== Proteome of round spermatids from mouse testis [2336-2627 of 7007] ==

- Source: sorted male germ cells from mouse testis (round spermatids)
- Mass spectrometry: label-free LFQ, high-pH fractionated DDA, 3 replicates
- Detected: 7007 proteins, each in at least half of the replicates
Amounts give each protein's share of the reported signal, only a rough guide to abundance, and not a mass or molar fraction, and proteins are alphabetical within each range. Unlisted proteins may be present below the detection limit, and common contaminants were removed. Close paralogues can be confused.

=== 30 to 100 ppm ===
ATP-binding cassette sub-family B member 6 (Abcb6); Mitochondrial potassium channel ATP-binding subunit (Abcb8); 3-ketoacyl-CoA thiolase, mitochondrial (Acaa2); Cytoplasmic aconitate hydratase (Aco1); Actin-related protein 5 (Actr5); Androglobin (Adgb); Aftiphilin (Aftph); Protein ELYS (Ahctf1); Transcription factor Gibbin (Ahdc1); RNA demethylase ALKBH5 (Alkbh5); Anaphase-promoting complex subunit 1 (Anapc1); Rabankyrin-5 (Ankfy1); Annexin A11 (Anxa11); AP-3 complex subunit sigma-1 (Ap3s1); Amyloid-beta A4 precursor protein-binding family A member 1 (Apba1); Aprataxin and PNK-like factor (Aplf); Adipocyte plasma membrane-associated protein (Apmap); MICOS complex subunit Mic27 (Apool); Aprataxin (Aptx); Rho guanine nucleotide exchange factor 7 (Arhgef7); AT-rich interactive domain-containing protein 1A (Arid1a); E3 ubiquitin-protein ligase ARIH2 (Arih2); ADP-ribosylation factor-like protein 8B (Arl8b); Actin-related protein 2/3 complex subunit 4 (Arpc4); Acid ceramidase (Asah1); Arginyl-tRNA--protein transferase 1 (Ate1); Lipid droplet-regulating VLDL assembly factor AUP1 (Aup1); Bcl2-associated agonist of cell death (Bad); BAR/IMD domain-containing adapter protein 2 (Baiap2); BBSome complex member BBS1 (Bbs1).
B-cell receptor-associated protein 31 (Bcap31); BCAS3 microtubule associated cell migration factor (Bcas3); Bridge-like lipid transfer protein family member 1 (Bltp1); Bridge-like lipid transfer protein family member 2 (Bltp2); Bridge-like lipid transfer protein family member 3B (Bltp3b); Vesicle transport protein SEC20 (Bnip1); Ribosome biogenesis protein BOP1 (Bop1); B box and SPRY domain-containing protein (Bspry); Protein BUD31 homolog (Bud31); Guided entry of tail-anchored proteins factor CAMLG (Camlg); Calmodulin-regulated spectrin-associated protein 1 (Camsap1); Cullin-associated NEDD8-dissociated protein 2 (Cand2); Caprin-2 (Caprin2); Calpastatin (Cast); Cation channel sperm-associated auxiliary subunit gamma 2 (Catsperg2); 3-oxoacyl-[acyl-carrier-protein] reductase (Cbr4); Coiled-coil domain-containing protein 134 (Ccdc134); Coiled-coil domain-containing protein 186 (Ccdc186); Coiled-coil domain-containing protein 77 (Ccdc77); Coiled-coil domain-containing protein 92 (Ccdc92); Cyclin-H (Ccnh); Cyclin-K (Ccnk); Copper chaperone for superoxide dismutase (Ccs); CD2-associated protein (Cd2ap); Ubiquitin-conjugating enzyme E2 R1 (Cdc34); Cyclin-dependent kinase 12 (Cdk12); Centromere-associated protein E (Cenpe); Centromere protein P (Cenpp); Centrosomal protein of 112 kDa (Cep112); Centrosomal protein 43 (Cep43).
Cilia- and flagella-associated protein 263 (Cfap263); Cilia- and flagella-associated protein 418 (Cfap418); Cilia- and flagella-associated protein 91 (Cfap91); Chromodomain-helicase-DNA-binding protein 2 (Chd2); Charged multivesicular body protein 6 (Chmp6); CDGSH iron-sulfur domain-containing protein 2 (Cisd2); CLIP-associating protein 2 (Clasp2); Lipid scramblase CLPTM1L (Clptm1l); CCR4-NOT transcription complex subunit 10 (Cnot10); CCR4-NOT transcription complex subunit 3 (Cnot3); Bifunctional coenzyme A synthase (Coasy); COP9 signalosome complex subunit 7b (Cops7b); COP9 signalosome complex subunit 9 (Cops9); Ubiquinone biosynthesis O-methyltransferase, mitochondrial (Coq3); Cytochrome c oxidase subunit 6B1 (Cox6b1); Cytochrome c oxidase subunit 7C, mitochondrial (Cox7c); Casein kinase I isoform delta (Csnk1d); RNA polymerase II subunit A C-terminal domain phosphatase (Ctdp1); Spliceosome-associated protein CWC15 homolog (Cwc15); Pre-mRNA-splicing factor CWC22 homolog (Cwc22); CWF19-like protein 1 (Cwf19l1); Small ribosomal subunit protein mS29 (Dap3); Death domain-associated protein 6 (Daxx); DDB1- and CUL4-associated factor 6 (Dcaf6); Dynactin subunit 6 (Dctn6); DCN1-like protein 1 (Dcun1d1); DCN1-like protein 5 (Dcun1d5); DENN domain-containing protein 4C (Dennd4c); H/ACA ribonucleoprotein complex subunit DKC1 (Dkc1); DNA methyltransferase 1-associated protein 1 (Dmap1).
Dynein axonemal assembly factor 9 (Dnaaf9); Dynein axonemal intermediate chain 4 (Dnai4); DnaJ homolog subfamily B member 2 (Dnajb2); DnaJ homolog subfamily B member 3 (Dnajb3); DnaJ homolog subfamily C member 9 (Dnajc9); Deoxyhypusine hydroxylase (Dohh); Dipeptidyl peptidase 8 (Dpp8); Dynein regulatory complex protein 8 (Efcab2); Elongation factor-like GTPase 1 (Efl1); Bis(5'-adenosyl)-triphosphatase enpp4 (Enpp4); Epidermal growth factor receptor kinase substrate 8-like protein 3 (Eps8l3); Endoplasmic reticulum lectin 1 (Erlec1); ESF1 homolog (Esf1); Exocyst complex component 5 (Exoc5); Exosome complex component RRP46 (Exosc5); Fatty-acid amide hydrolase 1 (Faah); Oxaloacetate tautomerase FAHD1, mitochondrial (Fahd1); Fas apoptotic inhibitory molecule 1 (Faim); Protein FAM170B (Fam170b); Protein FAM91A1 (Fam91a1); L-fucose kinase (Fcsk); Protein flightless-1 homolog (Flii); GA-binding protein alpha chain (Gabpa); 1,4-alpha-glucan-branching enzyme (Gbe1); Lysophospholipase D GDPD1 (Gdpd1); Elongation factor G, mitochondrial (Gfm1); Glycerol kinase (Gk); Geminin (Gmnn); Aspartate aminotransferase, cytoplasmic (Got1); Glutamate-rich WD repeat-containing protein 1 (Grwd1).
Histone H2A.V (H2az2/H2az1); Holocytochrome c-type synthase (Hccs); Histone deacetylase 2 (Hdac2); Huntingtin-interacting protein 1-related protein (Hip1r); HIRA-interacting protein 3 (Hirip3); Hyaluronan mediated motility receptor (Hmmr); 3-hydroxyacyl-CoA dehydrogenase type-2 (Hsd17b10); (3R)-3-hydroxyacyl-CoA dehydrogenase (Hsd17b8); Heat shock 70 kDa protein 1A (Hspa1a); Heat shock protein 105 kDa (Hsph1); Isocitrate dehydrogenase [NAD] subunit gamma 1, mitochondrial (Idh3g); Intraflagellar transport protein 27 homolog (Ift27); Integrator complex subunit 14 (Ints14); Iron-sulfur cluster assembly enzyme ISCU (Iscu); Pre-mRNA-splicing factor ISY1 homolog (Isy1); Integrin alpha-6 (Itga6); Intersectin-1 (Itsn1); Jupiter microtubule associated homolog 2 (Jpt2); Potassium voltage-gated channel subfamily A member 7 (Kcna7); Uncharacterized protein KIAA1671 (Kiaa1671); Kinesin-like protein KIF23 (Kif23); Kinesin light chain 2 (Klc2); Protein lin-52 homolog (Lin52); Lipase maturation factor 2 (Lmf2); Leucine-rich repeat and calponin homology domain-containing protein 4 (Lrch4); Acyl-protein thioesterase 2 (Lypla2); Core histone macro-H2A.2 (Macroh2a2); Alpha-mannosidase 2 (Man2a1); Microtubule-associated protein 1S (Map1s); Mitogen-activated protein kinase 9 (Mapk9).
Methyl-CpG-binding domain protein 3 (Mbd3); Mediator of RNA polymerase II transcription subunit 4 (Med4); Meiosis-specific kinetochore protein (Meikin); RNA N(6)-adenosine-methyltransferase METTL16 (Mettl16); Ubiquitin carboxyl-terminal hydrolase MINDY-3 (Mindy3); MORF4 family-associated protein 1 (Mrfap1); Large ribosomal subunit protein uL13m (Mrpl13); Large ribosomal subunit protein bL28m (Mrpl28); Large ribosomal subunit protein mL37 (Mrpl37); Small ribosomal subunit protein mS22 (Mrps22); Translation initiation factor IF-2, mitochondrial (Mtif2); Phosphatidylinositol-3,5-bisphosphate 3-phosphatase MTMR14 (Mtmr14); Mitochondrial nucleoid-associated protein 1 (Mtnap1); Metaxin-2 (Mtx2); Diphosphomevalonate decarboxylase (Mvd); MYCBP-associated protein (Mycbpap); Unconventional myosin-XVIIIa (Myo18a); N-alpha-acetyltransferase 30 (Naa30); Nicastrin (Ncstn); NADH dehydrogenase [ubiquinone] 1 beta subcomplex subunit 1 (Ndufb1); NADH dehydrogenase [ubiquinone] 1 beta subcomplex subunit 4 (Ndufb4); Ubiquitin-like protein NEDD8 (Nedd8); Serine/threonine-protein kinase Nek9 (Nek9); Negative elongation factor D (Nelfcd); Nuclear envelope integral membrane protein 1 (Nemp1); NHL repeat-containing protein 2 (Nhlrc2); Omega-amidase NIT2 (Nit2); Nucleolar complex protein 3 homolog (Noc3l); 28S rRNA (cytosine-C(5))-methyltransferase (Nop2); Histone-lysine N-methyltransferase, H3 lysine-36 specific (Nsd1).
E3 SUMO-protein ligase NSE2 (Nsmce2); 7-methylguanosine phosphate-specific 5'-nucleotidase (Nt5c3b); NEDD8 ultimate buster 1 (Nub1); Nuclear ubiquitous casein and cyclin-dependent kinase substrate 1 (Nucks1); FMR1-interacting protein NUFIP2 (Nufip2); Nucleoporin NUP35 (Nup35); Nuclear pore complex protein Nup88 (Nup88); Oxysterol-binding protein 2 (Osbp2); Pericentrin (Pcnt); Protein RRP5 homolog (Pdcd11); Lysine-specific demethylase PHF2 (Phf2); Phosphatidylinositol 4-phosphate 3-kinase C2 domain-containing subunit alpha (Pik3c2a); Phosphatidylinositol 3-kinase catalytic subunit type 3 (Pik3c3); Phosphoinositide 3-kinase regulatory subunit 4 (Pik3r4); 1-phosphatidylinositol 3-phosphate 5-kinase (Pikfyve); DNA-directed RNA polymerases I, II, and III subunit RPABC5 (Polr2l); Protein O-mannosyl-transferase 1 (Pomt1); Peptidyl-prolyl cis-trans isomerase E (Ppie); Serine/threonine-protein phosphatase 4 regulatory subunit 1 (Ppp4r1); Serine/threonine-protein phosphatase 6 regulatory subunit 1 (Ppp6r1); Prolyl endopeptidase-like (Prepl); Pre-mRNA-splicing factor 38B (Prpf38b); Exopolyphosphatase PRUNE1 (Prune1); Phosphoserine aminotransferase (Psat1); Homologous-pairing protein 2 homolog (Psmc3ip); PSME3-interacting protein (Psme3ip1); Polypyrimidine tract-binding protein 3 (Ptbp3); Small ribosomal subunit protein mS39 (Ptcd3); Prostaglandin E synthase 2 (Ptges2); Focal adhesion kinase 1 (Ptk2).
Peptidyl-tRNA hydrolase 2, mitochondrial (Ptrh2); Securin (Pttg1); Paxillin (Pxn); R3H and coiled-coil domain-containing protein 1 (R3hcc1); Ras-related protein Rab-8A (Rab8a); Rab GTPase-binding effector protein 2 (Rabep2); Rab9 effector protein with kelch motifs (Rabepk); Geranylgeranyl transferase type-2 subunit alpha (Rabggta); Rac GTPase-activating protein 1 (Racgap1); Ras-related protein Ral-A (Rala); GTP-binding nuclear protein Ran, testis-specific isoform (Rasl2-9); Replication factor C subunit 1 (Rfc1); Replication factor C subunit 3 (Rfc3); Replication factor C subunit 5 (Rfc5); Mitochondrial Rho GTPase 1 (Rhot1); Ribonuclease inhibitor (Rnh1); Retinitis pigmentosa 9 protein homolog (rp9); Ribose-5-phosphate isomerase (Rpia); Protein Smaug homolog 2 (Samd4b); SR-related and CTD-associated factor 8 (Scaf8); Secretory carrier-associated membrane protein 2 (Scamp2); Sec1 family domain-containing protein 2 (Scfd2); SCY1-like protein 2 (Scyl2); Protein transport protein Sec61 subunit alpha isoform 1 (Sec61a1); Selenoprotein S (Selenos); Sphingosine-1-phosphate lyase 1 (Sgpl1); S-phase kinase-associated protein 2 (Skp2); Long-chain fatty acid transport protein 1 (Slc27a1); Sarcolemmal membrane-associated protein (Slmap); SWI/SNF-related matrix-associated actin-dependent regulator of chromatin subfamily A member 2 (Smarca2).
SWI/SNF-related matrix-associated actin-dependent regulator of chromatin subfamily B member 1 (Smarcb1); Survival of motor neuron-related-splicing factor 30 (Smndc1); Synaptosomal-associated protein 29 (Snap29); Sorting nexin-5 (Snx5); Steroid receptor RNA activator 1 (Sra1); Signal recognition particle receptor subunit alpha (Srpra); RNA polymerase II subunit A C-terminal domain phosphatase SSU72 (Ssu72); Serine/threonine-protein kinase STK11 (Stk11); Serine/threonine-protein kinase 38 (Stk38); Synapse-associated protein 1 (Syap1); Synaptophysin-like protein 1 (Sypl1); Protein TALPID3 (Talpid3); Phosphatidate cytidylyltransferase, mitochondrial (Tamm41); Threonine--tRNA ligase, mitochondrial (Tars2); TBC1 domain family member 31 (Tbc1d31); TATA-box-binding protein (Tbp/Tbpl2); TATA box-binding protein-like 1 (Tbpl1); Dynein regulatory complex subunit 5 (Tcte1); Tektin-3 (Tekt3); Telomeric repeat-binding factor 1 (Terf1); THO complex subunit 2 (Thoc2); Mitochondrial import inner membrane translocase subunit Tim10 (Timm10); Mitochondrial import inner membrane translocase subunit Tim9 (Timm9); Tight junction protein 2 (Tjp2); Dolichyl-diphosphooligosaccharide--protein glycosyltransferase subunit TMEM258 (Tmem258); Tropomodulin-3 (Tmod3); Transportin-2 (Tnpo2); Tumor protein D54 (Tpd52l2); Tubulin polyglutamylase complex subunit 1 (Tpgs1); Transformer-2 protein homolog alpha (Tra2a).
Trafficking protein particle complex subunit 1 (Trappc1); Trafficking protein particle complex subunit 4 (Trappc4); E3 ubiquitin-protein ligase TRIM69 (Trim69); Pachytene checkpoint protein 2 homolog (Trip13); Tubulin gamma-1 chain (Tubg1); Twinfilin-1 (Twf1); Alpha-taxilin (Txlna); Ubiquitin-associated domain-containing protein 1 (Ubac1); Ubiquitin-associated protein 2 (Ubap2); Ubiquitin-conjugating enzyme E2 H (Ube2h); E3 ubiquitin-protein ligase UHRF1 (Uhrf1); Ubiquitin carboxyl-terminal hydrolase 2 (Usp2); Small subunit processome component 20 homolog (Utp20); Protein virilizer homolog (Virma); WW domain-binding protein 2 (Wbp2); WD repeat-containing protein 47 (Wdr47); WD repeat-containing protein 5 (Wdr5); WD repeat-containing protein 82 (Wdr82); Zinc finger protein 608 (Znf608); Zinc finger protein 800 (Znf800); Zona pellucida-binding protein 2 (Zpbp2); Zinc finger protein ZPR1 (Zpr1).